Sus scrofa ATG7 Ubiquitin-like modifier-activating enzyme ATG7

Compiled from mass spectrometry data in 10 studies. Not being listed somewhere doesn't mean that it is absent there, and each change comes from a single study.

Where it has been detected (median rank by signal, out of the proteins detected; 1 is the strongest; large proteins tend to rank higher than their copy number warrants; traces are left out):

  granulosa cells	rank 1200 of 4300 (1 study)
  lung	rank 2100 of 6100 (1 study)
  cerebral cortex	rank 1900 of 4600 (1 study)
  artery	rank 1400 of 2100 (1 study)
  caudate nucleus	rank 2300 of 5100 (1 study)
  pancreatic ductal organoids	rank 3400 of 8300 (1 study)
  lung	rank 2600 of 4600 (1 study)
  pituitary gland	rank 3100 of 6400 (1 study)
  pancreas	rank 3100 of 6500 (2 studies, 2800 to 3500)
  left atrium	rank 3000 of 5200 (1 study)
  left ventricle	rank 3100 of 5000 (1 study)
  right ventricle	rank 3500 of 5000 (1 study)
  right atrium	rank 3600 of 5200 (1 study)